**SAUSA300_1050 – dITP/XTP pyrophosphatase, Staphylococcus aureus**

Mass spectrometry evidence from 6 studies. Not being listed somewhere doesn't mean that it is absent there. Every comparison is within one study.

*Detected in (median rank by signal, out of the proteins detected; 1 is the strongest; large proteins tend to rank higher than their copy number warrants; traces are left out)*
• cultured cells | no. 650 of 1400 (6 studies, 620 to 970)

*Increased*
• Staphylococcus aureus USA300 Lac (JE2) cells; 6 µM L15 (5 h) vs DMSO: 2.8-fold (n=4)
• Staphylococcus aureus USA300 JE2 cultures in BHI broth; cefazolin (16 µg/mL) vs untreated: 1.6-fold (n=3)
• Staphylococcus aureus JE2 (MRSA) cultures grown on agar; growth on bovine serum vs growth on BHI: 1.5-fold (n=5)

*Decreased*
• Staphylococcus aureus JE2 (MRSA) cultures grown on agar; growth in milk vs growth on bovine serum: 1.5-fold (n=5)